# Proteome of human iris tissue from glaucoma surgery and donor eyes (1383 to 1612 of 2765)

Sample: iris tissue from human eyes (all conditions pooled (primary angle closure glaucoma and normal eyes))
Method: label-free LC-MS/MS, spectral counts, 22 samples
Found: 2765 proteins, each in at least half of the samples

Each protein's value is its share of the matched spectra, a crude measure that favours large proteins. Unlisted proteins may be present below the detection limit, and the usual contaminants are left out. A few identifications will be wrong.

rank,gene,name,amount (%),found_in
1383,S100A13,Protein S100-A13,0.018,22/22
1384,HRAS/KRAS/NRAS,GTPase HRas,0.018,21/22
1385,CRABP1,Cellular retinoic acid-binding protein 1,0.018,20/22
1386,ANK3,Ankyrin-3,0.018,22/22
1387,PSMB6,Proteasome subunit beta type-6,0.018,22/22
1388,SERPINB6,Serpin B6,0.018,18/22
1389,AP1M1,AP-1 complex subunit mu-1,0.018,22/22
1390,NHLRC2,NHL repeat-containing protein 2,0.018,22/22
1391,NEFM,Neurofilament medium polypeptide,0.018,19/22
1392,CHMP4B,Charged multivesicular body protein 4b,0.018,22/22
1393,RANBP2,E3 SUMO-protein ligase RanBP2,0.018,20/22
1394,ATP6V1D,V-type proton ATPase subunit D,0.018,22/22
1395,SERINC1,Serine incorporator 1,0.018,21/22
1396,PI4KA,Phosphatidylinositol 4-kinase alpha,0.018,22/22
1397,TYMP,Thymidine phosphorylase,0.018,20/22
1398,PFDN2,Prefoldin subunit 2,0.018,22/22
1399,FABP3,"Fatty acid-binding protein, heart",0.018,22/22
1400,BANF1,Barrier-to-autointegration factor,0.018,22/22
1401,PSMD5,26S proteasome non-ATPase regulatory subunit 5,0.018,21/22
1402,MAPK3,Mitogen-activated protein kinase 3,0.018,22/22
1403,SVIL,Supervillin,0.018,22/22
1404,WDR77,Methylosome protein WDR77,0.018,22/22
1405,EIF5,Eukaryotic translation initiation factor 5,0.018,22/22
1406,SF3A3,Splicing factor 3A subunit 3,0.018,22/22
1407,SCUBE1,"Signal peptide, CUB and EGF-like domain-containing protein 1",0.018,19/22
1408,RPS10,Small ribosomal subunit protein eS10,0.018,22/22
1409,SNRPD1,Small nuclear ribonucleoprotein Sm D1,0.018,22/22
1410,H2AZ2/H2AZ1,Histone H2A.V,0.018,22/22
1411,NDUFB4,NADH dehydrogenase [ubiquinone] 1 beta subcomplex subunit 4,0.018,22/22
1412,RPL28,Large ribosomal subunit protein eL28,0.018,22/22
1413,LXN,Latexin,0.018,22/22
1414,TIMP3,Metalloproteinase inhibitor 3,0.018,22/22
1415,APRT,Adenine phosphoribosyltransferase,0.018,22/22
1416,PFDN6,Prefoldin subunit 6,0.018,22/22
1417,USMG5,Up-regulated during skeletal muscle growth protein 5,0.018,22/22
1418,DYNC1LI1,Cytoplasmic dynein 1 light intermediate chain 1,0.018,21/22
1419,SP100,Nuclear autoantigen Sp-100,0.017,20/22
1420,U2AF1,Splicing factor U2AF 35 kDa subunit,0.017,21/22
1421,RPL23,Large ribosomal subunit protein uL14,0.017,22/22
1422,GLUL,Glutamine synthetase,0.017,22/22
1423,SEPTIN3,Neuronal-specific septin-3,0.017,22/22
1424,GLB1,Beta-galactosidase,0.017,20/22
1425,SCAMP3,Secretory carrier-associated membrane protein 3,0.017,22/22
1426,GSPT1,Eukaryotic peptide chain release factor GTP-binding subunit ERF3A,0.017,20/22
1427,NCCRP1,F-box only protein 50,0.017,17/22
1428,PPP1R12B,Protein phosphatase 1 regulatory subunit 12B,0.017,22/22
1429,PSMD8,26S proteasome non-ATPase regulatory subunit 8,0.017,20/22
1430,FDPS,Farnesyl pyrophosphate synthase,0.017,22/22
1431,GSTM1/GSTM4,Glutathione S-transferase Mu 1,0.017,18/22
1432,AIMP2,Aminoacyl tRNA synthase complex-interacting multifunctional protein 2,0.017,22/22
1433,EMD,Emerin,0.017,22/22
1434,SSR1,Translocon-associated protein subunit alpha,0.017,22/22
1435,GPD1L,Glycerol-3-phosphate dehydrogenase 1-like protein,0.017,22/22
1436,H1-10,Histone H1.10,0.017,21/22
1437,FYCO1,FYVE and coiled-coil domain-containing protein 1,0.017,20/22
1438,APOH,Beta-2-glycoprotein 1,0.017,22/22
1439,RPL13A,Large ribosomal subunit protein uL13,0.017,22/22
1440,MSI2,RNA-binding protein Musashi homolog 2,0.017,21/22
1441,HINT2,Adenosine 5'-monophosphoramidase HINT2,0.017,22/22
1442,MYADM,Myeloid-associated differentiation marker,0.017,22/22
1443,SELENOF,Selenoprotein F,0.017,22/22
1444,GPM6A,Neuronal membrane glycoprotein M6-a,0.017,22/22
1445,UACA,Uveal autoantigen with coiled-coil domains and ankyrin repeats,0.017,21/22
1446,COL3A1,Collagen alpha-1(III) chain,0.017,19/22
1447,ARPC4,Actin-related protein 2/3 complex subunit 4,0.017,21/22
1448,LAMTOR2,Ragulator complex protein LAMTOR2,0.017,22/22
1449,UBE2M,NEDD8-conjugating enzyme Ubc12,0.017,21/22
1450,PSMB8,Proteasome subunit beta type-8,0.017,22/22
1451,NAPG,Gamma-soluble NSF attachment protein,0.017,22/22
1452,CYBB,NADPH oxidase 2,0.017,20/22
1453,ISOC1,Isochorismatase domain-containing protein 1,0.017,22/22
1454,VPS45,Vacuolar protein sorting-associated protein 45,0.017,20/22
1455,RPL13,Large ribosomal subunit protein eL13,0.017,22/22
1456,SULT1A1,Sulfotransferase 1A1,0.017,21/22
1457,TUBB2A/TUBB2B,Tubulin beta-2A chain,0.017,19/22
1458,EMC2,ER membrane protein complex subunit 2,0.017,22/22
1459,RSU1,Ras suppressor protein 1,0.017,21/22
1460,EPB41,Protein 4.1,0.017,22/22
1461,CD74,HLA class II histocompatibility antigen gamma chain,0.017,20/22
1462,NAP1L1,Nucleosome assembly protein 1-like 1,0.017,22/22
1463,MAP2K2,Dual specificity mitogen-activated protein kinase kinase 2,0.017,22/22
1464,CDH1,Cadherin-1,0.017,22/22
1465,BUB3,Mitotic checkpoint protein BUB3,0.017,22/22
1466,HSDL1,Inactive hydroxysteroid dehydrogenase-like protein 1,0.017,21/22
1467,SEC62,Translocation protein SEC62,0.016,22/22
1468,CADM3,Cell adhesion molecule 3,0.016,21/22
1469,UBE2I,SUMO-conjugating enzyme UBC9,0.016,22/22
1470,SIRPA,Tyrosine-protein phosphatase non-receptor type substrate 1,0.016,21/22
1471,AKR1C1,Aldo-keto reductase family 1 member C1,0.016,20/22
1472,VAPB,Vesicle-associated membrane protein-associated protein B/C,0.016,22/22
1473,RALB,Ras-related protein Ral-B,0.016,22/22
1474,TCEAL3,Transcription elongation factor A protein-like 3,0.016,22/22
1475,MYH14,Myosin-14,0.016,22/22
1476,FKBP9,Peptidyl-prolyl cis-trans isomerase FKBP9,0.016,22/22
1477,UBXN4,UBX domain-containing protein 4,0.016,22/22
1478,VPS4A,Vacuolar protein sorting-associated protein 4A,0.016,21/22
1479,SPATA20,Spermatogenesis-associated protein 20,0.016,19/22
1480,CDC37,Hsp90 co-chaperone Cdc37,0.016,22/22
1481,EIF4B,Eukaryotic translation initiation factor 4B,0.016,22/22
1482,NAXD,ATP-dependent (S)-NAD(P)H-hydrate dehydratase,0.016,20/22
1483,SLC15A4,Solute carrier family 15 member 4,0.016,22/22
1484,PRPF6,Pre-mRNA-processing factor 6,0.016,21/22
1485,PCCA,"Propionyl-CoA carboxylase alpha chain, mitochondrial",0.016,22/22
1486,VPS29,Vacuolar protein sorting-associated protein 29,0.016,22/22
1487,SBSPON,Somatomedin-B and thrombospondin type-1 domain-containing protein,0.016,19/22
1488,EXOC2,Exocyst complex component 2,0.016,20/22
1489,LANCL2,LanC-like protein 2,0.016,21/22
1490,SRPRB,Signal recognition particle receptor subunit beta,0.016,21/22
1491,IPO5,Importin-5,0.016,17/22
1492,EFEMP2,EGF-containing fibulin-like extracellular matrix protein 2,0.016,17/22
1493,THRAP3,Thyroid hormone receptor-associated protein 3,0.016,22/22
1494,SORD,Sorbitol dehydrogenase,0.016,20/22
1495,LSM8,U6 snRNA-associated Sm-like protein LSm8,0.016,20/22
1496,ATP5ME,"ATP synthase F(0) complex subunit e, mitochondrial",0.016,22/22
1497,DUSP3,Dual specificity protein phosphatase 3,0.016,22/22
1498,MTCH1,Mitochondrial carrier homolog 1,0.016,21/22
1499,PSMB7,Proteasome subunit beta type-7,0.016,22/22
1500,ROCK1,Rho-associated protein kinase 1,0.016,21/22
1501,BDH1,"D-beta-hydroxybutyrate dehydrogenase, mitochondrial",0.016,22/22
1502,MESD,LRP chaperone MESD,0.016,22/22
1503,RAI14,Ankycorbin,0.016,22/22
1504,NIPSNAP3A,Protein NipSnap homolog 3A,0.016,20/22
1505,WDR61,WD repeat-containing protein 61,0.016,21/22
1506,RABL6,Rab-like protein 6,0.016,22/22
1507,RPS6,Small ribosomal subunit protein eS6,0.016,22/22
1508,VAMP3,Vesicle-associated membrane protein 3,0.016,18/22
1509,EIF3D,Eukaryotic translation initiation factor 3 subunit D,0.016,22/22
1510,STMN1,Stathmin,0.016,22/22
1511,MXRA7,Matrix-remodeling-associated protein 7,0.015,21/22
1512,COL2A1,Collagen alpha-1(II) chain,0.015,20/22
1513,SERBP1,Plasminogen activator inhibitor 1 RNA-binding protein,0.015,22/22
1514,PTPN23,Tyrosine-protein phosphatase non-receptor type 23,0.015,22/22
1515,EIF3K,Eukaryotic translation initiation factor 3 subunit K,0.015,21/22
1516,MMUT,"Methylmalonyl-CoA mutase, mitochondrial",0.015,21/22
1517,SSR4,Translocon-associated protein subunit delta,0.015,22/22
1518,CCDC22,Coiled-coil domain-containing protein 22,0.015,22/22
1519,RAB3D,Ras-related protein Rab-3D,0.015,20/22
1520,DPT,Dermatopontin,0.015,22/22
1521,EPDR1,Mammalian ependymin-related protein 1,0.015,22/22
1522,TARS1,"Threonine--tRNA ligase 1, cytoplasmic",0.015,21/22
1523,UBA2,SUMO-activating enzyme subunit 2,0.015,22/22
1524,MYL6B,Myosin light chain 6B,0.015,22/22
1525,BCAP31,B-cell receptor-associated protein 31,0.015,21/22
1526,SEC63,Translocation protein SEC63 homolog,0.015,22/22
1527,AIMP1,Aminoacyl tRNA synthase complex-interacting multifunctional protein 1,0.015,21/22
1528,ACTC1,"Actin, alpha cardiac muscle 1",0.015,15/22
1529,ADIRF,Adipogenesis regulatory factor,0.015,22/22
1530,RPL17,Large ribosomal subunit protein uL22,0.015,22/22
1531,FAM129B,Niban-like protein 1,0.015,20/22
1532,ECI1,"Enoyl-CoA delta isomerase 1, mitochondrial",0.015,22/22
1533,ATP5F1D,"ATP synthase F(1) complex subunit delta, mitochondrial",0.015,22/22
1534,SMARCC2,SWI/SNF complex subunit SMARCC2,0.015,20/22
1535,NEK9,Serine/threonine-protein kinase Nek9,0.015,21/22
1536,MPST,3-mercaptopyruvate sulfurtransferase,0.015,20/22
1537,PNPO,Pyridoxine-5'-phosphate oxidase,0.015,22/22
1538,SELENOM,Selenoprotein M,0.015,22/22
1539,RAB8B,Ras-related protein Rab-8B,0.015,21/22
1540,PHPT1,14 kDa phosphohistidine phosphatase,0.015,22/22
1541,NFIC,Nuclear factor 1 C-type,0.015,19/22
1542,CSNK2B,Casein kinase II subunit beta,0.015,22/22
1543,APPL1,DCC-interacting protein 13-alpha,0.015,22/22
1544,NCEH1,Neutral cholesterol ester hydrolase 1,0.015,22/22
1545,IFIT5,Interferon-induced protein with tetratricopeptide repeats 5,0.015,19/22
1546,SURF4,Surfeit locus protein 4,0.015,22/22
1547,RUFY1,RUN and FYVE domain-containing protein 1,0.015,22/22
1548,AOC3,Amine oxidase [copper-containing] 3,0.015,19/22
1549,ASMTL,Probable bifunctional dTTP/UTP pyrophosphatase/methyltransferase protein,0.015,21/22
1550,HYI,Putative hydroxypyruvate isomerase,0.015,20/22
1551,CORO2B,Coronin-2B,0.015,21/22
1552,CLCC1,Chloride channel CLIC-like protein 1,0.015,21/22
1553,NUP155,Nuclear pore complex protein Nup155,0.015,19/22
1554,RRAGA/RRAGB,Ras-related GTP-binding protein A,0.015,22/22
1555,ISOC2,Isochorismatase domain-containing protein 2,0.015,22/22
1556,PRKACB,cAMP-dependent protein kinase catalytic subunit beta,0.015,21/22
1557,LAMTOR3,Ragulator complex protein LAMTOR3,0.015,21/22
1558,EIF4G1,Eukaryotic translation initiation factor 4 gamma 1,0.015,20/22
1559,ITGAX,Integrin alpha-X,0.015,17/22
1560,NONO,Non-POU domain-containing octamer-binding protein,0.015,20/22
1561,RPS23,Small ribosomal subunit protein uS12,0.014,22/22
1562,TBL2,Transducin beta-like protein 2,0.014,20/22
1563,TSPAN6,Tetraspanin-6,0.014,22/22
1564,ABCF1,ATP-binding cassette sub-family F member 1,0.014,22/22
1565,FECH,"Ferrochelatase, mitochondrial",0.014,22/22
1566,VAMP2/VAMP3,Vesicle-associated membrane protein 2,0.014,17/22
1567,DYNC1I1,Cytoplasmic dynein 1 intermediate chain 1,0.014,21/22
1568,RHOC,Rho-related GTP-binding protein RhoC,0.014,22/22
1569,ACOT13,Acyl-coenzyme A thioesterase 13,0.014,22/22
1570,ARL6IP5,PRA1 family protein 3,0.014,21/22
1571,COMMD3,COMM domain-containing protein 3,0.014,21/22
1572,ERLIN1,Erlin-1,0.014,21/22
1573,EIF2S2,Eukaryotic translation initiation factor 2 subunit 2,0.014,21/22
1574,NDUFS5,NADH dehydrogenase [ubiquinone] iron-sulfur protein 5,0.014,21/22
1575,ADSL,Adenylosuccinate lyase,0.014,21/22
1576,TUBB2B,Tubulin beta-2B chain,0.014,22/22
1577,DYNLRB1,Dynein light chain roadblock-type 1,0.014,22/22
1578,SUOX,"Sulfite oxidase, mitochondrial",0.014,21/22
1579,FAH,Fumarylacetoacetase,0.014,19/22
1580,H3-3A,Histone H3.3,0.014,21/22
1581,MANF,Mesencephalic astrocyte-derived neurotrophic factor,0.014,20/22
1582,UBE2N,Ubiquitin-conjugating enzyme E2 N,0.014,22/22
1583,GNAO1,Guanine nucleotide-binding protein G(o) subunit alpha,0.014,22/22
1584,FNTA,Protein farnesyltransferase/geranylgeranyltransferase type-1 subunit alpha,0.014,20/22
1585,LNPEP,Leucyl-cystinyl aminopeptidase,0.014,20/22
1586,SUGT1,Protein SGT1 homolog,0.014,20/22
1587,AP3M1,AP-3 complex subunit mu-1,0.014,21/22
1588,RETSAT,"All-trans-retinol 13,14-reductase",0.014,22/22
1589,FAM162A,Protein FAM162A,0.014,22/22
1590,SRP72,Signal recognition particle subunit SRP72,0.014,18/22
1591,DAZAP1,DAZ-associated protein 1,0.014,21/22
1592,NUP93,Nuclear pore complex protein Nup93,0.014,22/22
1593,SUB1,Activated RNA polymerase II transcriptional coactivator p15,0.014,22/22
1594,G3BP1,Ras GTPase-activating protein-binding protein 1,0.014,20/22
1595,PAFAH1B2,Platelet-activating factor acetylhydrolase IB subunit alpha2,0.014,22/22
1596,SRP9,Signal recognition particle 9 kDa protein,0.014,22/22
1597,CISD1,CDGSH iron-sulfur domain-containing protein 1,0.014,22/22
1598,CIRBP,Cold-inducible RNA-binding protein,0.014,21/22
1599,MARCKSL1,MARCKS-related protein,0.014,22/22
1600,BPNT1,"3'(2'),5'-bisphosphate nucleotidase 1",0.014,22/22
1601,COL4A3,Collagen alpha-3(IV) chain,0.014,21/22
1602,LIN7A,Protein lin-7 homolog A,0.014,18/22
1603,NSDHL,"Sterol-4-alpha-carboxylate 3-dehydrogenase, decarboxylating",0.014,21/22
1604,EEF1E1,Eukaryotic translation elongation factor 1 epsilon-1,0.014,18/22
1605,ATG3,Ubiquitin-like-conjugating enzyme ATG3,0.014,21/22
1606,UBE2D2/UBE2D3,Ubiquitin-conjugating enzyme E2 D2,0.014,19/22
1607,ARL1,ADP-ribosylation factor-like protein 1,0.014,22/22
1608,FKBP2,Peptidyl-prolyl cis-trans isomerase FKBP2,0.014,21/22
1609,SEL1L,Protein sel-1 homolog 1,0.014,22/22
1610,DNAJA1,DnaJ homolog subfamily A member 1,0.014,22/22
1611,HNRNPF,Heterogeneous nuclear ribonucleoprotein F,0.013,21/22
1612,SYNJ2BP,Synaptojanin-2-binding protein,0.013,21/22